== P0DOX7 (Immunoglobulin kappa light chain) in Homo sapiens ==

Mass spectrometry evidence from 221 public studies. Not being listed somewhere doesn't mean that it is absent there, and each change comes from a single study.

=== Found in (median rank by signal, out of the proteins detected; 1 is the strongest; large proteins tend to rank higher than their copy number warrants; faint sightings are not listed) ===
- dermal interstitial fluid | no. 3 of 1300 (1 study)
- lymph node | no. 5 of 2000 (1 study)
- follicular fluid | no. 4 of 980 (1 study)
- head and neck squamous cell carcinoma tumor | no. 22 of 9200 (1 study)
- thyroid | no. 10 of 1900 (1 study)
- intestine | no. 16 of 2200 (1 study)
- wound fluid | no. 10 of 750 (1 study)
- pancreatic tumor stroma | no. 17 of 1900 (1 study)
- saliva | no. 9 of 470 (7 studies, 5 to 140)
- tear fluid | no. 18 of 1800 (3 studies, 9 to 81)
- pancreatic tumor | no. 25 of 2500 (2 studies, 22 to 28)
- cerebrospinal fluid (Homo sapiens with Streptococcus pneumoniae) | no. 7 of 160 (1 study)
- high-grade glioma | no. 38 of 4600 (1 study)
- saliva (microbial community with Homo sapiens) | no. 19 of 1100 (1 study)
- upper respiratory tract swabs (Homo sapiens with Severe acute respiratory syndrome coronavirus 2) | no. 25 of 1200 (1 study)
- anterior lens capsule | no. 55 of 5500 (1 study)
- exhaled breath condensate | no. 13 of 270 (1 study)
- blood plasma | no. 14 of 320 (33 studies, middle half 7 to 25)
- feces (microbial community with Homo sapiens) | no. 11 of 180 (3 studies, 1 to 38)
- blood serum | no. 15 of 310 (20 studies, middle half 4 to 66)
- medulloblastoma | no. 76 of 7200 (1 study)
- vitreous humor | no. 26 of 600 (4 studies, 19 to 28)
- right atrium | no. 76 of 5200 (1 study)
- cord blood plasma | no. 13 of 150 (1 study)
- lymph | no. 17 of 250 (1 study)
- pancreatic stroma | no. 78 of 5300 (1 study)
- exhaled breath condensate (Homo sapiens with Mycobacterium tuberculosis) | no. 17 of 240 (1 study)
- pancreatic tumor epithelium | no. 62 of 3200 (1 study)
- kidney stone | no. 24 of 400 (1 study)
- placenta | no. 49 of 1600 (1 study)
- melanoma | no. 110 of 7300 (1 study)
- cerebrospinal fluid | no. 31 of 550 (17 studies, middle half 14 to 65)
- dental calculus (microbial community with Homo sapiens) | no. 12 of 90 (2 studies, 12 to 13)
- sural nerve | no. 41 of 920 (1 study)
- carotid atherosclerotic plaque | no. 57 of 1600 (1 study)
- outer annulus fibrosus | no. 57 of 1500 (1 study)
- ileum | no. 93 of 3500 (1 study)
- meningioma | no. 57 of 1100 (1 study)
- craniopharyngioma | no. 110 of 3600 (1 study)
- dermis | no. 56 of 810 (1 study)
- sonicate fluid | no. 65 of 1000 (1 study)
- paraganglioma | no. 120 of 3500 (1 study)
- breast tumor | no. 140 of 3900 (4 studies, 110 to 2600)
- chorionic villus | no. 56 of 680 (1 study)
- left atrial appendage | no. 110 of 2200 (1 study)
- heart left ventricle | no. 110 of 2200 (2 studies, 59 to 170)
- coronary artery | no. 73 of 880 (1 study)
- skin epidermis | no. 39 of 240 (1 study)
- municipal wastewater influent (microbial community with Homo sapiens) | no. 260 of 9000 (1 study)
- chorionic villi | no. 85 of 770 (1 study)
- kidney tubulointerstitium | no. 260 of 6800 (1 study)
- inner annulus fibrosus | no. 100 of 970 (1 study)
- right ventricle myocardium | no. 180 of 2600 (1 study)
- exocrine pancreas parenchyma | no. 270 of 5900 (1 study)
- mitral valve | no. 100 of 780 (1 study)
- kidney cortex | no. 300 of 6200 (1 study)
- NP/inner annulus fibrosus | no. 120 of 990 (1 study)
- glomerulus | no. 140 of 1200 (2 studies, 130 to 140)
- nucleus pulposus | no. 110 of 830 (1 study)
- articular cartilage | no. 91 of 490 (1 study)
- glomeruli | no. 150 of 1100 (2 studies, 100 to 200)
- ileal surface epithelium | no. 150 of 1100 (1 study)
- breast milk | no. 100 of 460 (1 study)
- pheochromocytoma cells | no. 300 of 3600 (1 study)
- vagina (microbial community with Homo sapiens) | no. 120 of 520 (1 study)
- tubulointerstitium | no. 200 of 1300 (1 study)
- colon | no. 360 of 4400 (3 studies, 23 to 660)
- left ventricle myocardium | no. 290 of 2700 (2 studies, 170 to 410)
- aortic valve | no. 350 of 3800 (1 study)
- sweat | no. 190 of 940 (1 study)
- carotid artery | no. 220 of 1300 (2 studies, 72 to 370)
- tumor interstitial fluid | no. 350 of 2200 (1 study)
- ovarian tumor | no. 750 of 8900 (1 study)
- lymph node perfusate | no. 340 of 1500 (1 study)
- nasal mucosa | no. 760 of 4000 (1 study)
- liver metastasis | no. 1100 of 7000 (1 study)
- peripheral blood leukemia cells | no. 1000 of 5600 (1 study)
- colorectal tumor | no. 850 of 3000 (2 studies, 78 to 1600)
- kidney tubules | no. 1100 of 5000 (1 study)
- semen | no. 500 of 780 (1 study)
- colon mucosa | no. 1000 of 3300 (3 studies, 23 to 1200)
- blood neutrophils | no. 1300 of 4400 (4 studies, 590 to 1500)
- microglia | no. 2000 of 7200 (1 study)
- adrenal gland | no. 2200 of 6300 (1 study)
- blood platelets | no. 1800 of 4100 (1 study)
- meninges | no. 1600 of 2400 (1 study)
- rectal cancer | no. 2400 of 4000 (1 study)
- white matter | no. 2400 of 3600 (1 study)

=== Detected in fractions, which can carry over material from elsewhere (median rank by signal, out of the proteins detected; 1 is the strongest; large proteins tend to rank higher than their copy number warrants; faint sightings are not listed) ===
- bone marrow, extracellular vesicles | no. 2 of 950 (1 study)
- cerebrospinal fluid, bead-enriched fraction | no. 7 of 880 (1 study)
- blood plasma, extracellular vesicles | no. 8 of 810 (7 studies, 6 to 600)
- musculoskeletal amyloidoma, Congo red-positive regions | no. 5 of 260 (1 study)
- blood plasma, perchloric acid-soluble fraction | no. 10 of 660 (1 study)
- blood serum, pH 3 detergent phase fraction | no. 6 of 140 (1 study)
- skin, cellular extract | no. 23 of 1500 (1 study)
- blood serum, pH 7 detergent phase fraction | no. 8 of 170 (1 study)
- blood serum, pH 7 aqueous phase fraction | no. 8 of 170 (1 study)
- blood serum, pH 3 aqueous phase fraction | no. 8 of 130 (1 study)
- dermis, salt-extractable matrix | no. 18 of 640 (1 study)
- liver, RIPA-soluble fraction | no. 41 of 2200 (1 study)
- aortic valve, extracellular vesicles | no. 29 of 900 (1 study)
- blood serum, pH 11 detergent phase fraction | no. 13 of 160 (1 study)
- leukocyte- and platelet-rich fibrin, culture medium | no. 36 of 900 (1 study)
- salivary pellicle, 3-min pellicle | no. 24 of 350 (1 study)
- urine, extracellular vesicles | no. 36 of 780 (4 studies, 20 to 230)
- carotid atherosclerotic plaque, extracellular vesicles | no. 42 of 980 (2 studies, 19 to 64)
- bronchoalveolar lavage fluid, depleted of abundant proteins | no. 58 of 1700 (1 study)
- breast, extracellular matrix | no. 33 of 540 (1 study)
- hemodialysis filter membrane eluate, eluate | no. 52 of 1000 (1 study)
- blood serum, monomeric IgA1 fraction | no. 10 of 33 (1 study)
- salivary pellicle, pellicle | no. 38 of 450 (1 study)
- wound fluid, peptide fraction (<30 kDa filtrate) | no. 59 of 840 (1 study)
- stomach, ultrafiltrate below 10 kDa | no. 87 of 1700 (1 study)
- blood serum, pH 11 aqueous phase fraction | no. 30 of 180 (1 study)
- anterior tibialis tendon, fascicles | no. 20 of 78 (1 study)
- liver, RIPA-insoluble fraction | no. 91 of 1600 (1 study)
- breast fibroblasts, extracellular vesicles | no. 100 of 1900 (1 study)
- aortic valve, core matrisome extract | no. 67 of 740 (1 study)
- omentum, extracellular matrix | no. 67 of 730 (1 study)
- Brodmann area 39 cortex, sarkosyl-insoluble fraction | no. 88 of 1200 (1 study)
- dermis, guanidine-extractable matrix | no. 34 of 140 (1 study)
- blood plasma, depleted of abundant proteins | no. 79 of 660 (11 studies, middle half 58 to 160)
- amniotic fluid, extracellular vesicles | no. 220 of 3400 (2 studies, 13 to 430)
- gastric mucus, mucus | no. 120 of 970 (1 study)
- blood serum, depleted of abundant proteins | no. 96 of 490 (6 studies, 23 to 240)
- skin, soluble ECM extract | no. 150 of 700 (1 study)
- HPDE cells, culture medium | no. 300 of 2000 (1 study)
- wastewater, soluble fraction (Homo sapiens with Sus scrofa with Gallus gallus with Bos taurus with Rattus norvegicus with Mus musculus) | no. 180 of 620 (1 study)
- substantia nigra pars compacta, neuromelanin granules | no. 320 of 1200 (1 study)
- retinal pigment epithelium, mitochondria-enriched fraction | no. 1100 of 4100 (1 study)

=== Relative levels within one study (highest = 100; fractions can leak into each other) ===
- fractions of blood plasma: whole 100, extracellular vesicles 96, depleted of abundant proteins 6
- blood plasma 100, dermal interstitial fluid 69, red blood cells 2

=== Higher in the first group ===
- ulcer edge vs paired non-involved tissue, in ileal biopsies from patients with Crohn's disease: 1.7-fold (n=8)
- severe alcohol-related hepatitis vs healthy liver, in RIPA-soluble protein fraction of human liver tissue: 1.8-fold (n=11)
- reconditioning with whole blood vs decellularized, in tissue-engineered human veins: 5.9-fold (n=15)

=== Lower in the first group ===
- multiple myeloma vs healthy control, in human blood serum: 1.9-fold (n=5)
- primary colorectal carcinoma vs normal adjacent mucosa, in colon tissue of patients with metastatic colorectal cancer: 4-fold (n=4)
- colorectal cancer tumor vs adjacent normal tissue, in colon tissue from colorectal cancer patients: 1.6-fold (n=45)
- colorectal adenocarcinoma vs matched benign colonic mucosa, in colorectal adenocarcinoma tissue of colorectal cancer patients vs colonic mucosa of colorectal cancer patients: 1.8-fold (n=15)

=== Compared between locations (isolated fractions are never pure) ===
- interfascicular matrix vs fascicles, middle-aged anterior tibialis tendon, in Homo sapiens anterior tibialis tendon: 3.4-fold lower (n=4)
- IgA1 immune complex fraction vs monomeric IgA1 fraction, in Homo sapiens blood serum: quantified only in monomeric IgA1 (n=11)
- polymeric IgA1 fraction vs monomeric IgA1 fraction, in Homo sapiens blood serum: 31-fold lower (n=9)
- density fraction 4 (endo-lysosomal-enriched EVs) vs fraction 1 (plasma membrane-enriched EVs), in extracellular vesicles isolated by density gradient from postmortem brain tissue of individuals with Alzheimer's disease: 2.6-fold lower (n=8)
- stroma vs tumor epithelium, in Homo sapiens: 7.6-fold higher (n=15)
- red blood cells vs dermal interstitial fluid, in Homo sapiens: 62-fold lower (n=5)